== Salmonella enterica glutamate/aspartate transport ATP-binding protein GltL (gltL) ==

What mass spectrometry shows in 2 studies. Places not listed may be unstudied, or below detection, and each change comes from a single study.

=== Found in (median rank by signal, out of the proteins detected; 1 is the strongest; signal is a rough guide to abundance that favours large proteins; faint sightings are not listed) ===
  cultured cells	no. 630 of 1600 (2 studies, 360 to 900)

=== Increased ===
  1 mM 3-methylindole vs mock, in Salmonella enterica serovar Typhimurium SL1344 cultures grown in LB 0.3 M NaCl for 4 h: 1.4x (n=4)
  1 mM 7-methylindole vs mock, in Salmonella enterica serovar Typhimurium SL1344 cultures grown in LB 0.3 M NaCl for 4 h: 1.4x (n=4)